Title: Protein changes in human HFFF-TERT fibroblasts 18 h after modified vaccinia Ankara infection (rows 1–206 of 412)

Telomerase-immortalised human foreskin fibroblasts were infected with modified vaccinia Ankara (MVA), the attenuated vaccinia strain used as the smallpox and mpox vaccine, at a multiplicity of 5 for 18 h. They were compared with mock-infected cells harvested at 12 h. By this time the virus has run its full gene-expression programme, even though it cannot produce infectious progeny in human cells.

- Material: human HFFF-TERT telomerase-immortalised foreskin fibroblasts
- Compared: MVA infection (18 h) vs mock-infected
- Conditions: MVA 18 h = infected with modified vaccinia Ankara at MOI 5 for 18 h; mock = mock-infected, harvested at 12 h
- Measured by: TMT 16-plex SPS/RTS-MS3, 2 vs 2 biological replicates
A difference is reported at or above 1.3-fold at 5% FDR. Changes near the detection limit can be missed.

Of 5593 proteins tested, 140 were higher and 272 lower in “MVA 18 h” than in “mock”.

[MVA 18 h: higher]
- MVA017, Putative 20.8k protein [O57170] | 120x, 2/2 agree
- OPG116, Uracil-DNA glycosylase [Q91UM2] | 86x, 2/2 agree
- OPG112, Late protein OPG112 [O57208] | 53x, 2/2 agree
- OPG125, Scaffold protein OPG125 [Q76ZR4] | 51x, 2/2 agree
- OPG201, Interleukin-1-binding protein [O57261] | 42x, 2/2 agree
- MVA115, 39kDa core protein [O57218] | 42x, 2/2 agree
- OPG138, 25 kDa core protein OPG138 [O57224] | 41x, 2/2 agree
- MVA095, Late gene transcription factor VLTF-4 [Q76RC5] | 37x, 2/2 agree
- MVA145, EEV glycoprotein [O57237] | 36x, 2/2 agree
- OPG101, Thymidine kinase [O57203] | 35x, 2/2 agree
- OPG119, DNA-directed RNA polymerase 18 kDa subunit [Q76ZS0] | 35x, 2/2 agree
- MVA144, EEV glycoprotein [O57236] | 35x, 2/2 agree
- OPG077, Telomere-binding protein OPG077 [O93117] | 35x, 2/2 agree
- MVA074, Putative 49.8k protein [O57196] | 35x, 2/2 agree
- ACAM3000_MVA_085, Virion protein [Q6J3E5] | 33x, 2/2 agree
- OPG075, Glutaredoxin-1 [Q76ZV3] | 32x, 2/2 agree
- OPG094, Entry-fusion complex protein OPG094 [O57199] | 32x, 2/2 agree
- OPG093, Late transcription factor 1 [O57198] | 31x, 2/2 agree
- MVA091, Protein tyrosine/serin phosphatase [Q76RC6] | 31x, 2/2 agree
- MVA093, IMV heparin binding surface protein [O57206] | 30x, 2/2 agree
- MVA162R, Protein A49 [O57249] | 30x, 2/2 agree
- MVA138, 14k membrane protein [O57232] | 30x, 2/2 agree
- OPG146, Protein OPG146 [P68713] | 29x, 2/2 agree
- MVA128, 23k IMV membrane protein [O57226] | 28x, 2/2 agree
- RAP94, RNA polymerase-associated transcription-specificity factor RAP94 [O57207] | 28x, 2/2 agree
- OPG190, Protein OPG190 [O57254] | 27x, 2/2 agree
- OPG085, Metalloendopeptidase OPG085 [P68492] | 26x, 2/2 agree
- MVA083, 25 kDa major core protein [Q76RD0] | 25x, 2/2 agree
- OPG084, RNA helicase NPH-II [O57193] | 24x, 2/2 agree
- MVA114, Major core protein 4b [O93121] | 24x, 2/2 agree
- OPG044, Protein K7 [Q76ZX2] | 24x, 2/2 agree
- MVA037, IActA-like proline repeat-containing protein [O57176] | 23x, 2/2 agree
- NPH1, Nucleoside triphosphatase I [O57214] | 23x, 2/2 agree
- OPG057, Envelope phospholipase OPG057 [O57179] | 22x, 2/2 agree
- MVA117, Putative 43.1k protein [O57219] | 22x, 2/2 agree
- ACAM3000_MVA_176, Soluble interferon-gamma receptor-like [Q6J356] | 22x, 2/2 agree
- OPG088, Glutaredoxin-2 [O57195] | 22x, 2/2 agree
- VLTF2, Viral late gene transcription factor 2 [O57216] | 21x, 2/2 agree
- MVA050, Double-stranded RNA binding protein [O57186] | 21x, 2/2 agree
- MVA175, 21kDa protein [O57255] | 20x, 2/2 agree
- MVA153, 30 kDa secreted glycoprotein [O57242] | 20x, 2/2 agree
- TOP1, DNA topoisomerase 1B [Q76ZS7] | 20x, 2/2 agree
- OPG137, Protein OPG137 [Q76RB8] | 19x, 2/2 agree
- OPG135, Virion membrane protein OPG135 [O57222] | 18x, 2/2 agree
- MVA036, Protein F7 [Q76RE5] | 17x, 2/2 agree
- MVA064, 30k DNA binding phosphoprotein [O93118] | 17x, 2/2 agree
- OPG066, DNA-directed RNA polymerase 30 kDa polypeptide [O57187] | 17x, 2/2 agree
- MVA058, Putative 14.9k protein [Q76RE1] | 16x, 2/2 agree
- ACAM3000_MVA_121, Major core protein 4a precursor [Q6J3A9] | 16x, 2/2 agree
- OPG080, Ribonucleoside-diphosphate reductase large subunit [Q76RD8] | 16x, 2/2 agree
- MVA159, Putative 27.6k protein [O57247] | 16x, 2/2 agree
- OPG185, Protein OPG185 [Q89182] | 16x, 2/2 agree
- OPG187, B1 kinase [O57252] | 16x, 2/2 agree
- MVA113, Putative 8.9k protein [O57217] | 15x, 2/2 agree
- OPG063, Poly(A) polymerase catalytic subunit [O57184] | 15x, 2/2 agree
- OPG027, Interferon antagonist OPG027 [P68598] | 15x, 2/2 agree
- OPG118, Early transcription factor 70 kDa subunit [O93120] | 15x, 2/2 agree
- MVA053, Expressed protein with predicted Mr of 66,700 [O57189] | 15x, 2/2 agree
- OPG133, Early transcription factor 82 kDa subunit [O57220] | 15x, 2/2 agree
- MVA008, Interleukin-18-binding protein [O57169] | 15x, 2/2 agree
- MVA185, Putative 39.6k protein [O57262] | 14x, 2/2 agree
- MVA068, Topoisomerase II [O57192] | 14x, 2/2 agree
- MVA142, Putative 14.4k protein [O57234] | 14x, 2/2 agree
- OPG099, Entry-fusion complex associated protein OPG095 [Q76RD2] | 13x, 2/2 agree
- RPO35, DNA-directed RNA polymerase 35 kDa subunit [O57233] | 12x, 2/2 agree
- OPG174, 3 beta-hydroxysteroid dehydrogenase/Delta 5-->4-isomerase [O57245] | 12x, 2/2 agree
- MVA129R, Transcript termination protein A18 [O57227] | 12x, 2/2 agree
- MVA077L, Assembly protein G7 [P68715] | 11x, 2/2 agree
- OPG040, Superinfection exclusion protein [Q85339] | 11x, 2/2 agree
- OPG105, DNA-directed RNA polymerase 147 kDa polypeptide [O57204] | 11x, 2/2 agree
- ACAM3000_MVA_187, IFN-alpha/beta-receptor-like secreted glycoprotein [Q6J345] | 11x, 2/2 agree
- MVA047, 11k DNA binding phosphoprotein [O57183] | 11x, 2/2 agree
- OPG054, Serine/threonine-protein kinase 2 [O57177] | 11x, 2/2 agree
- MVA102, Primase D5 [O93119] | 11x, 2/2 agree
- OPG047, Immune evasion protein OPG047 [O57174] | 11x, 2/2 agree
- MVA055, Membrane protein [O57190] | 10x, 2/2 agree
- MVA127L, Virion membrane protein A16 [O93122] | 10x, 2/2 agree
- MVA133R, Holliday junction resolvase [O57229] | 10x, 2/2 agree
- MVA154R, Profilin [O57243] | 10x, 2/2 agree
- ACAM3000_MVA_033, Pox_I6 domain-containing protein [Q6J3J6] | 9.9x, 2/2 agree
- OPG180, DNA ligase [O57250] | 9.8x, 2/2 agree
- MVA132R, DNA polymerase processivity factor component A20 [P68709] | 9.8x, 2/2 agree
- OPG113, mRNA-capping enzyme catalytic subunit [O57209] | 9.7x, 2/2 agree
- OPG090, DNA-directed RNA polymerase 7 kDa subunit [P68314] | 9.6x, 2/2 agree
- OPG131, DNA-directed RNA polymerase 19 kDa subunit [Q76ZQ8] | 9.4x, 2/2 agree
- MVA099, 16.9k structural protein [Q76RC3] | 9.4x, 2/2 agree
- MVA148, Putative 29.8k protein [O57239] | 9.2x, 2/2 agree
- MVA057, Sulfhydryl oxidase [Q76RE2] | 9x, 2/2 agree
- MVA109L, mRNA-capping enzyme regulatory subunit [O57215] | 9x, 2/2 agree
- VITF3L, Intermediate transcription factor 3 large subunit [Q76RB3] | 8.9x, 2/2 agree
- MVA156, Putative 8.8k protein [A9J0Z1] | 8.9x, 2/2 agree
- OPG071, DNA polymerase [O57191] | 8.7x, 2/2 agree
- MVA072, IBT-dependent protein [Q76RD4] | 8.7x, 2/2 agree
- MVA179, Putative 8.5k protein [O57258] | 8.6x, 2/2 agree
- MVA025, DNA nicking-joining enzyme [O57172] | 8.5x, 2/2 agree
- MVA021, Alpha-amanitin sensitive protein [O93116] | 8.4x, 2/2 agree
- MVA155, Membrane glycoprotein [O57244] | 8.3x, 2/2 agree
- RPO132, DNA-directed RNA polymerase 133 kDa polypeptide [O57230] | 8.2x, 2/2 agree
- MVA088, DNA-directed RNA polymerase subunit [Q76RC8] | 7.6x, 2/2 agree
- MVA174, Ankyrin-like [Q76RA5] | 7.4x, 2/2 agree
- OPG048, Ribonucleoside-diphosphate reductase small chain [O57175] | 7.3x, 2/2 agree
- OPG046, Deoxyuridine 5'-triphosphate nucleotidohydrolase [Q76RE7] | 6.8x, 2/2 agree
- MVA006L, Protein C10 [O57167] | 6.7x, 2/2 agree

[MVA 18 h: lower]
- PCOLCE, Procollagen C-endopeptidase enhancer 1 [Q15113] | 7.9x, 2/2 agree
- C1R, Complement C1r subcomponent [P00736] | 6.6x, 2/2 agree
- TIMP1, Metalloproteinase inhibitor 1 [P01033] | 6.4x, 2/2 agree
- SPARC, SPARC [P09486] | 6.1x, 2/2 agree
- FSTL1, Follistatin-related protein 1 [Q12841] | 6.1x, 2/2 agree
- COL1A1, Collagen alpha-1(I) chain [P02452] | 5.9x, 2/2 agree
- MAGED1, Melanoma-associated antigen D1 [Q9Y5V3] | 5.9x, 2/2 agree
- SCD, Stearoyl-CoA desaturase [O00767] | 5.4x, 2/2 agree
- CDC20, Cell division cycle protein 20 homolog [Q12834] | 5.2x, 2/2 agree
- FBXO22, F-box only protein 22 [Q8NEZ5] | 5x, 2/2 agree
- CEP57, Centrosomal protein of 57 kDa [Q86XR8] | 5x, 2/2 agree
- C14orf119, Uncharacterized protein C14orf119 [Q9NWQ9] | 4.6x, 2/2 agree
- FADS2, Acyl-CoA 6-desaturase [O95864] | 4.5x, 2/2 agree
- MASP1, Mannan-binding lectin serine protease 1 [P48740] | 4.4x, 2/2 agree
- COL1A2, Collagen alpha-2(I) chain [P08123] | 4.3x, 2/2 agree
- RRP36, Ribosomal RNA processing protein 36 homolog [Q96EU6] | 4.3x, 2/2 agree
- LAMA2, Laminin subunit alpha-2 [P24043] | 4.2x, 2/2 agree
- APP, Amyloid-beta precursor protein [P05067] | 4.1x, 2/2 agree
- LUM, Lumican [P51884] | 4.1x, 2/2 agree
- BRCA2, Breast cancer type 2 susceptibility protein [P51587] | 4x, 2/2 agree
- CEP78, Centrosomal protein of 78 kDa [Q5JTW2] | 3.9x, 2/2 agree
- TNFRSF1A, Tumor necrosis factor receptor superfamily member 1A [P19438] | 3.8x, 2/2 agree
- IGFBP7, Insulin-like growth factor-binding protein 7 [Q16270] | 3.8x, 2/2 agree
- SCAPER, S phase cyclin A-associated protein in the endoplasmic reticulum [Q9BY12] | 3.7x, 2/2 agree
- RTL8C, Retrotransposon Gag-like protein 8C [A6ZKI3] | 3.7x, 2/2 agree
- ZER1, Protein zer-1 homolog [Q7Z7L7] | 3.7x, 2/2 agree
- C3orf38, Uncharacterized protein C3orf38 [Q5JPI3] | 3.7x, 2/2 agree
- DDX54, ATP-dependent RNA helicase DDX54 [Q8TDD1] | 3.6x, 2/2 agree
- TSPYL1, Testis-specific Y-encoded-like protein 1 [Q9H0U9] | 3.6x, 2/2 agree
- CRIM1, Cysteine-rich motor neuron 1 protein [Q9NZV1] | 3.5x, 2/2 agree
- SEMA7A, Semaphorin-7A [O75326] | 3.4x, 2/2 agree
- LONP2, Lon protease homolog 2, peroxisomal [Q86WA8] | 3.4x, 2/2 agree
- SVEP1, Sushi, von Willebrand factor type A, EGF and pentraxin domain-containing protein 1 [Q4LDE5] | 3.4x, 2/2 agree
- NUP54, Nucleoporin p54 [Q7Z3B4] | 3.4x, 2/2 agree
- ECM1, Extracellular matrix protein 1 [Q16610] | 3.4x, 2/2 agree
- TXNIP, Thioredoxin-interacting protein [Q9H3M7] | 3.4x, 2/2 agree
- NUP62, Nuclear pore glycoprotein p62 [P37198] | 3.3x, 2/2 agree
- COL2A1, Collagen alpha-1(II) chain [P02458] | 3.3x, 2/2 agree
- OLFML3, Olfactomedin-like protein 3 [Q9NRN5] | 3.3x, 2/2 agree
- CLIP4, CAP-Gly domain-containing linker protein 4 [Q8N3C7] | 3.3x, 2/2 agree
- COL12A1, Collagen alpha-1(XII) chain [Q99715] | 3.2x, 2/2 agree
- TBX3, T-box transcription factor TBX3 [O15119] | 3.2x, 2/2 agree
- BGN, Biglycan [P21810] | 3.2x, 2/2 agree
- DCN, Decorin [P07585] | 3.1x, 2/2 agree
- MYCBP2, E3 ubiquitin-protein ligase MYCBP2 [O75592] | 3.1x, 2/2 agree
- FBN1, Fibrillin-1 [P35555] | 3x, 2/2 agree
- COL3A1, Collagen alpha-1(III) chain [P02461] | 3x, 2/2 agree
- C19orf53, Leydig cell tumor 10 kDa protein homolog [Q9UNZ5] | 3x, 2/2 agree
- VASN, Vasorin [Q6EMK4] | 2.9x, 2/2 agree
- TMEM248, Transmembrane protein 248 [Q9NWD8] | 2.9x, 2/2 agree
- SPIN1, Spindlin-1 [Q9Y657] | 2.9x, 2/2 agree
- LRIF1, Ligand-dependent nuclear receptor-interacting factor 1 [Q5T3J3] | 2.8x, 2/2 agree
- UBL5, Ubiquitin-like protein 5 [Q9BZL1] | 2.8x, 2/2 agree
- GLG1, Golgi apparatus protein 1 [Q92896] | 2.8x, 2/2 agree
- ITM2B, Integral membrane protein 2B [Q9Y287] | 2.8x, 2/2 agree
- CDC42EP3, Cdc42 effector protein 3 [Q9UKI2] | 2.8x, 2/2 agree
- NSA2, Ribosome biogenesis protein NSA2 homolog [O95478] | 2.8x, 2/2 agree
- NSUN5, 28S rRNA (cytosine-C(5))-methyltransferase [Q96P11] | 2.7x, 2/2 agree
- SERPINE1, Plasminogen activator inhibitor 1 [P05121] | 2.7x, 2/2 agree
- TRIM5, Tripartite motif-containing protein 5 [Q9C035] | 2.7x, 2/2 agree
- ANGPTL2, Angiopoietin-related protein 2 [Q9UKU9] | 2.7x, 2/2 agree
- ITGBL1, Integrin beta-like protein 1 [O95965] | 2.7x, 2/2 agree
- CTSL, Procathepsin L [P07711] | 2.6x, 2/2 agree
- RPF1, Ribosome production factor 1 [Q9H9Y2] | 2.6x, 2/2 agree
- ENPP2, Autotaxin [Q13822] | 2.6x, 2/2 agree
- THAP11, THAP domain-containing protein 11 [Q96EK4] | 2.6x, 2/2 agree
- GAS6, Growth arrest-specific protein 6 [Q14393] | 2.6x, 2/2 agree
- TWSG1, Twisted gastrulation protein homolog 1 [Q9GZX9] | 2.5x, 2/2 agree
- LGMN, Legumain [Q99538] | 2.5x, 2/2 agree
- MCM3AP, Germinal-center associated nuclear protein [O60318] | 2.5x, 2/2 agree
- THBS1, Thrombospondin-1 [P07996] | 2.5x, 2/2 agree
- MARCHF6, E3 ubiquitin-protein ligase MARCHF6 [O60337] | 2.5x, 2/2 agree
- ATP6AP2, Renin receptor [O75787] | 2.5x, 2/2 agree
- PHF19, PHD finger protein 19 [Q5T6S3] | 2.4x, 2/2 agree
- MXRA8, Matrix remodeling-associated protein 8 [Q9BRK3] | 2.4x, 2/2 agree
- CDR2, Cerebellar degeneration-related protein 2 [Q01850] | 2.4x, 2/2 agree
- FBN2, Fibrillin-2 [P35556] | 2.4x, 2/2 agree
- THBS2, Thrombospondin-2 [P35442] | 2.4x, 2/2 agree
- IL6ST, Interleukin-6 receptor subunit beta [P40189] | 2.4x, 2/2 agree
- GPC1, Glypican-1 [P35052] | 2.4x, 2/2 agree
- MORF4L1, Mortality factor 4-like protein 1 [Q9UBU8] | 2.4x, 2/2 agree
- RPL7L1, Ribosomal protein uL30-like [Q6DKI1] | 2.4x, 2/2 agree
- SIL1, Nucleotide exchange factor SIL1 [Q9H173] | 2.4x, 2/2 agree
- COL5A1, Collagen alpha-1(V) chain [P20908] | 2.4x, 2/2 agree
- PTN, Pleiotrophin [P21246] | 2.4x, 2/2 agree
- CMAS, N-acylneuraminate cytidylyltransferase [Q8NFW8] | 2.3x, 2/2 agree
- DDX27, Probable ATP-dependent RNA helicase DDX27 [Q96GQ7] | 2.3x, 2/2 agree
- YTHDF2, YTH domain-containing family protein 2 [Q9Y5A9] | 2.3x, 2/2 agree
- TGOLN2, Trans-Golgi network integral membrane protein 2 [O43493] | 2.3x, 2/2 agree
- SMPD1, Sphingomyelin phosphodiesterase [P17405] | 2.3x, 2/2 agree
- COL14A1, Collagen alpha-1(XIV) chain [Q05707] | 2.3x, 2/2 agree
- UBE2C, Ubiquitin-conjugating enzyme E2 C [O00762] | 2.3x, 2/2 agree
- RTF2, Replication termination factor 2 [Q9BY42] | 2.2x, 2/2 agree
- LAMA1, Laminin subunit alpha-1 [P25391] | 2.2x, 2/2 agree
- COL18A1, Collagen alpha-1(XVIII) chain [P39060] | 2.2x, 2/2 agree
- MMP2, 72 kDa type IV collagenase [P08253] | 2.2x, 2/2 agree
- KLHDC2, Kelch domain-containing protein 2 [Q9Y2U9] | 2.2x, 2/2 agree
- TERF1, Telomeric repeat-binding factor 1 [P54274] | 2.2x, 2/2 agree
- USP33, Ubiquitin carboxyl-terminal hydrolase 33 [Q8TEY7] | 2.2x, 2/2 agree
- TSEN34, tRNA-splicing endonuclease subunit Sen34 [Q9BSV6] | 2.2x, 2/2 agree
- PLD3, 5'-3' exonuclease PLD3 [Q8IV08] | 2.1x, 2/2 agree
- NUP88, Nuclear pore complex protein Nup88 [Q99567] | 2.1x, 2/2 agree
- TMEM109, Voltage-gated monoatomic cation channel TMEM109 [Q9BVC6] | 2.1x, 2/2 agree

Besides the persistent loss of secreted matrix proteins, the cell-cycle regulators CDC20 and BRCA2, the centrosomal proteins CEP57 and CEP78, and the fatty-acid desaturases SCD and FADS2 are lower. Viral fold changes are relative to background in uninfected cells, and the mock reference was collected 6 h earlier.